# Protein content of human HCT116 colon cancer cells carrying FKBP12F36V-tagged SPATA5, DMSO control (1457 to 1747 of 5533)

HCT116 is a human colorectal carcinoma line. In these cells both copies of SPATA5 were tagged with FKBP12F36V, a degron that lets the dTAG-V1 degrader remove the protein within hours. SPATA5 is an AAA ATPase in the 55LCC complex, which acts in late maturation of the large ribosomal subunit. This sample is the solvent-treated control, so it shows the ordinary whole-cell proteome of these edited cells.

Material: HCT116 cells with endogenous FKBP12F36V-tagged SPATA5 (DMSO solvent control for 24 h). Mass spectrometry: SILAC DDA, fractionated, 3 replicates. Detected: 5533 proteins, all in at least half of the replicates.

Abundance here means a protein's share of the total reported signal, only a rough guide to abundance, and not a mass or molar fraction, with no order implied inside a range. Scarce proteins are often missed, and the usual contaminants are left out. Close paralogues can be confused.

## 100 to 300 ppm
AHCTF1 Protein ELYS
CARHSP1 Calcium-regulated heat-stable protein 1
CISD2 CDGSH iron-sulfur domain-containing protein 2
EIF2A Eukaryotic translation initiation factor 2A
NCOA5 Nuclear receptor coactivator 5
OSBP Oxysterol-binding protein 1
PSMD10 26S proteasome non-ATPase regulatory subunit 10
PUS1 Pseudouridylate synthase 1 homolog
RAP1GDS1 Rap1 GTPase-GDP dissociation stimulator 1
RNF40 E3 ubiquitin-protein ligase BRE1B
SPATS2L SPATS2-like protein
SPG7 Mitochondrial inner membrane m-AAA protease component paraplegin
TRUB1 Pseudouridylate synthase TRUB1

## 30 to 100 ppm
ABCF3 ATP-binding cassette sub-family F member 3
ACAA1 3-ketoacyl-CoA thiolase, peroxisomal
ACAD9 Complex I assembly factor ACAD9, mitochondrial
ACSF3 Malonate--CoA ligase ACSF3, mitochondrial
ADK Adenosine kinase
ADRM1 Proteasomal ubiquitin receptor ADRM1
AGPAT5 1-acyl-sn-glycerol-3-phosphate acyltransferase epsilon
AHCYL1 S-adenosylhomocysteine hydrolase-like protein 1
AIP AH receptor-interacting protein
ALPP Alkaline phosphatase, placental type
AP1B1 AP-1 complex subunit beta-1
AP1G1 AP-1 complex subunit gamma-1
ARFGAP2 ADP-ribosylation factor GTPase-activating protein 2
ARHGEF7 Rho guanine nucleotide exchange factor 7
ARPC3 Actin-related protein 2/3 complex subunit 3
ARPP19 cAMP-regulated phosphoprotein 19
ATL2 Atlastin-2
ATP2B4 Plasma membrane calcium-transporting ATPase 4
ATP6V1G1 V-type proton ATPase subunit G 1
ATXN2 Ataxin 2
BAX Apoptosis regulator BAX
BRD2 Bromodomain-containing protein 2
CBX1 Chromobox protein homolog 1
CCDC51 Mitochondrial potassium channel
CDA Cytidine deaminase
CDH1 Cadherin-1
CEP170 Centrosomal protein of 170 kDa
CHCHD2/CHCHD2P9 Coiled-coil-helix-coiled-coil-helix domain-containing protein 2
CHMP1A Charged multivesicular body protein 1A
CHMP5 Charged multivesicular body protein 5
CISD1 CDGSH iron-sulfur domain-containing protein 1
COX17 Cytochrome c oxidase copper chaperone
CPSF1 Cleavage and polyadenylation specificity factor subunit 1
CPSF7 Cleavage and polyadenylation specificity factor subunit 7
CPT2 Carnitine O-palmitoyltransferase 2, mitochondrial
CRK Adapter molecule crk
CRYZ Quinone oxidoreductase
CSNK2A2 Casein kinase II subunit alpha'
CSRP1 Cysteine and glycine-rich protein 1
CTBP1 C-terminal-binding protein 1
CTNNA2 Catenin alpha-2
CTNNBL1 Beta-catenin-like protein 1
CUL1 Cullin-1
CYCS Cytochrome c
DAG1 Dystroglycan 1
DAP3 Small ribosomal subunit protein mS29
DBNL Drebrin-like protein
DCAF13 DDB1- and CUL4-associated factor 13
DCPS m7GpppX diphosphatase
DDX10 Probable ATP-dependent RNA helicase DDX10
DDX20 Probable ATP-dependent RNA helicase DDX20
DDX52 Probable ATP-dependent RNA helicase DDX52
DIABLO Diablo IAP-binding mitochondrial protein
DNAAF5 Dynein axonemal assembly factor 5
DNPH1 5-hydroxymethyl-dUMP N-hydrolase
DPYSL3 Dihydropyrimidinase-related protein 3
DRG1 Developmentally-regulated GTP-binding protein 1
DYNLRB1/DYNLRB2 Dynein light chain roadblock-type 1
EIF2AK2 Interferon-induced, double-stranded RNA-activated protein kinase
EIF2B2 Translation initiation factor eIF2B subunit beta
EIF3J Eukaryotic translation initiation factor 3 subunit J
ELP1 Elongator complex protein 1
EML4 Echinoderm microtubule-associated protein-like 4
ENAH Protein enabled homolog
EPHX1 Epoxide hydrolase 1
ERLIN2 Erlin-2
EXOSC3 Exosome complex component RRP40
EXOSC6 Exosome complex component MTR3
EXOSC7 Exosome complex component RRP42
FAM136A Protein FAM136A
FAM83H Protein FAM83H
FAM98B Protein FAM98B
FAU Ubiquitin-like FUBI-ribosomal protein eS30 fusion protein
FHL2 Four and a half LIM domains protein 2
FIP1L1 Pre-mRNA 3'-end-processing factor FIP1
GALE UDP-glucose 4-epimerase
GAR1 H/ACA ribonucleoprotein complex subunit 1
GATAD2A Transcriptional repressor p66-alpha
GBF1 Golgi-specific brefeldin A-resistance guanine nucleotide exchange factor 1
GDI1 Rab GDP dissociation inhibitor alpha
GFM1 Elongation factor G, mitochondrial
GFUS GDP-L-fucose synthase
GNG5 Guanine nucleotide-binding protein G(I)/G(S)/G(O) subunit gamma-5
GNL3L Guanine nucleotide-binding protein-like 3-like protein
GNPDA1 Glucosamine-6-phosphate deaminase 1
GPKOW G-patch domain and KOW motifs-containing protein
HADH Hydroxyacyl-coenzyme A dehydrogenase, mitochondrial
HBS1L HBS1-like protein
HDAC2 Histone deacetylase 2
HEBP2 Heme-binding protein 2
HEXB Beta-hexosaminidase subunit beta
HINT2 Adenosine 5'-monophosphoramidase HINT2
HLA-C HLA class I histocompatibility antigen, C alpha chain
HNRNPH2 Heterogeneous nuclear ribonucleoprotein H2
HTATSF1 17S U2 SnRNP complex component HTATSF1
IDI1 Isopentenyl-diphosphate Delta-isomerase 1
IGBP1 Immunoglobulin-binding protein 1
IL18 Interleukin-18
ILK Scaffold protein ILK
IRF2BPL Probable E3 ubiquitin-protein ligase IRF2BPL
ISOC1 Isochorismatase domain-containing protein 1
ITGA6 Integrin alpha-6
KIF4A Chromosome-associated kinesin KIF4A
KIFC1 Kinesin-like protein KIFC1
KLC1 Kinesin light chain 1
KLC3 Kinesin light chain 3
KPNA6 Importin subunit alpha-7
KRI1 Protein KRI1 homolog
LAMTOR1 Ragulator complex protein LAMTOR1
LARP4 La-related protein 4
LBR Delta(14)-sterol reductase LBR
LIN7C Protein lin-7 homolog C
LLPH Protein LLP homolog
LSR Lipolysis-stimulated lipoprotein receptor
MAGOHB Protein mago nashi homolog 2
MARCKS Myristoylated alanine-rich C-kinase substrate
MAVS Mitochondrial antiviral-signaling protein
MCAT Malonyl-CoA-acyl carrier protein transacylase, mitochondrial
MDC1 Mediator of DNA damage checkpoint protein 1
MDN1 Midasin
MIPEP Mitochondrial intermediate peptidase
MMS19 MMS19 nucleotide excision repair protein homolog
MOB1A MOB kinase activator 1A
MOGS Mannosyl-oligosaccharide glucosidase
MRPL1 Large ribosomal subunit protein uL1m
MRPL13 Large ribosomal subunit protein uL13m
MRPL16 Large ribosomal subunit protein uL16m
MRPL19 Large ribosomal subunit protein bL19m
MRPL37 Large ribosomal subunit protein mL37
MRPL4 Large ribosomal subunit protein uL4m
MRPL43 Large ribosomal subunit protein mL43
MRPL44 Large ribosomal subunit protein mL44
MRPL49 Large ribosomal subunit protein mL49
MRPS5 Small ribosomal subunit protein uS5m
MRPS9 Small ribosomal subunit protein uS9m
MTPN Myotrophin
MVD Diphosphomevalonate decarboxylase
MYCBP c-Myc-binding protein
NAA25 N-alpha-acetyltransferase 25, NatB auxiliary subunit
NCBP1 Nuclear cap-binding protein subunit 1
NCKAP1 Nck-associated protein 1
NCLN BOS complex subunit NCLN
NDUFA10 NADH dehydrogenase [ubiquinone] 1 alpha subcomplex subunit 10, mitochondrial
NDUFA9 NADH dehydrogenase [ubiquinone] 1 alpha subcomplex subunit 9, mitochondrial
NDUFS6 NADH dehydrogenase [ubiquinone] iron-sulfur protein 6, mitochondrial
NEDD8 Ubiquitin-like protein NEDD8
NELFA Negative elongation factor A
NELFB Negative elongation factor B
NENF Neudesin
NGRN Neugrin
NHP2 H/ACA ribonucleoprotein complex subunit 2
NKRF NF-kappa-B-repressing factor
NPC2 NPC intracellular cholesterol transporter 2
NRDC Nardilysin
NSA2 Ribosome biogenesis protein NSA2 homolog
NUCB2 Nucleobindin-2
NUFIP2 FMR1-interacting protein NUFIP2
NUP210 Nuclear pore membrane glycoprotein 210
NUP35 Nucleoporin NUP35
NUP50 Nuclear pore complex protein Nup50
NUP62 Nuclear pore glycoprotein p62
OSBPL8 Oxysterol-binding protein-related protein 8
P4HA1 Prolyl 4-hydroxylase subunit alpha-1
PACSIN3 Protein kinase C and casein kinase substrate in neurons protein 3
PAFAH1B1 Platelet-activating factor acetylhydrolase IB subunit beta
PBDC1 Protein PBDC1
PBK Lymphokine-activated killer T-cell-originated protein kinase
PCBD1 Pterin-4-alpha-carbinolamine dehydratase
PDCD2L Programmed cell death protein 2-like
PDLIM1 PDZ and LIM domain protein 1
PDLIM5 PDZ and LIM domain protein 5
PDXDC1 Pyridoxal-dependent decarboxylase domain-containing protein 1
PEPD Xaa-Pro dipeptidase
PHF5A PHD finger-like domain-containing protein 5A
PLPBP Pyridoxal phosphate homeostasis protein
PLRG1 Pleiotropic regulator 1
PLS1 Plastin-1
POLR2E DNA-directed RNA polymerases I, II, and III subunit RPABC1
POMP Proteasome maturation protein
PPA2 Inorganic pyrophosphatase 2, mitochondrial
PPP1CB Serine/threonine-protein phosphatase PP1-beta catalytic subunit
PPP1R14B Protein phosphatase 1 regulatory subunit 14B
PPP1R7 Protein phosphatase 1 regulatory subunit 7
PPP2R5D Serine/threonine-protein phosphatase 2A 56 kDa regulatory subunit delta isoform
PPP6R3 Serine/threonine-protein phosphatase 6 regulatory subunit 3
PRPS2/PRPS1 Ribose-phosphate pyrophosphokinase 2
PRPSAP2 Phosphoribosyl pyrophosphate synthase-associated protein 2
PSMD9 26S proteasome non-ATPase regulatory subunit 9
PSMG1 Proteasome assembly chaperone 1
PSPH Phosphoserine phosphatase
PTCD1 Pentatricopeptide repeat-containing protein 1, mitochondrial
PTK2 Focal adhesion kinase 1
PTPN1 Tyrosine-protein phosphatase non-receptor type 1
PTPN23 Tyrosine-protein phosphatase non-receptor type 23
PTRH2 Peptidyl-tRNA hydrolase 2, mitochondrial
PYCR2 Pyrroline-5-carboxylate reductase 2
PYM1 Partner of Y14 and mago
RAB11FIP1 Rab11 family-interacting protein 1
RAB21 Ras-related protein Rab-21
RAB2A Ras-related protein Rab-2A
RAB6A Ras-related protein Rab-6A
RAB8A Ras-related protein Rab-8A
RAE1 mRNA export factor RAE1
RALA Ras-related protein Ral-A
RALB Ras-related protein Ral-B
RBM17 Splicing factor 45
RCL1 RNA 3'-terminal phosphate cyclase-like protein
RDH13 Retinol dehydrogenase 13
RECQL5 ATP-dependent DNA helicase Q5
RFC5 Replication factor C subunit 5
RGS10 Regulator of G-protein signaling 10
RHOG Rho-related GTP-binding protein RhoG
RPA3 Replication protein A 14 kDa subunit
RPF1 Ribosome production factor 1
RPL7L1 Ribosomal protein uL30-like
S100A16 Protein S100-A16
SAMM50 Sorting and assembly machinery component 50 homolog
SBDS Ribosome maturation protein SBDS
SCAMP1 Secretory carrier-associated membrane protein 1
SCAMP3 Secretory carrier-associated membrane protein 3
SCO1 Protein SCO1 homolog, mitochondrial
SDF2L1 Stromal cell-derived factor 2-like protein 1
SEC22B Vesicle-trafficking protein SEC22b
SEC23A Protein transport protein Sec23A
SEC23B Protein transport protein Sec23B
SF3B5 Splicing factor 3B subunit 5
SFXN3 Sideroflexin-3
SH3GL1 Endophilin-A2
SLC12A2 Solute carrier family 12 member 2
SLC25A22 Mitochondrial glutamate carrier 1
SLC25A24 Mitochondrial adenyl nucleotide antiporter SLC25A24
SLC4A1AP Kanadaptin
SLC7A5 Large neutral amino acids transporter small subunit 1
SMAP Small acidic protein
SMARCC2 SWI/SNF complex subunit SMARCC2
SMARCE1 SWI/SNF-related matrix-associated actin-dependent regulator of chromatin subfamily E member 1
SMC2 Structural maintenance of chromosomes protein 2
SMNDC1 Survival of motor neuron-related-splicing factor 30
SMS Spermine synthase
SMU1 WD40 repeat-containing protein SMU1
SNRPB2 U2 small nuclear ribonucleoprotein B''
SNX6 Sorting nexin-6
SPCS2 Signal peptidase complex subunit 2
SQSTM1 Sequestosome-1
SRI Sorcin
SRP72 Signal recognition particle subunit SRP72
SRSF5 Serine/arginine-rich splicing factor 5
SRXN1 Sulfiredoxin-1
STRN3 Striatin-3
STUB1 E3 ubiquitin-protein ligase CHIP
STXBP2 Syntaxin-binding protein 2
SUN1 SUN domain-containing protein 1
TIAL1 Nucleolysin TIAR
TNKS1BP1 182 kDa tankyrase-1-binding protein
TNPO3 Transportin-3
TTC1 Tetratricopeptide repeat protein 1
TTC4 Tetratricopeptide repeat protein 4
TUBG1/TUBG2 Tubulin gamma-1 chain
TXLNA Alpha-taxilin
TYMS Thymidylate synthase
UBA3 NEDD8-activating enzyme E1 catalytic subunit
UCHL5 Ubiquitin carboxyl-terminal hydrolase isozyme L5
UFM1 Ubiquitin-fold modifier 1
UGP2 UTP--glucose-1-phosphate uridylyltransferase
UTP20 Small subunit processome component 20 homolog
VPS26A Vacuolar protein sorting-associated protein 26A
VPS4A Vacuolar protein sorting-associated protein 4A
VRK1 Serine/threonine-protein kinase VRK1
VTA1 Vacuolar protein sorting-associated protein VTA1 homolog
WDR18 WD repeat-containing protein 18
WDR3 WD repeat-containing protein 3
WDR55 WD repeat-containing protein 55
WDR74 WD repeat-containing protein 74
XRCC1 DNA repair protein XRCC1
YME1L1 ATP-dependent zinc metalloprotease YME1L1
ZC3H15 Zinc finger CCCH domain-containing protein 15
ZFR Zinc finger RNA-binding protein
ZMPSTE24 CAAX prenyl protease 1 homolog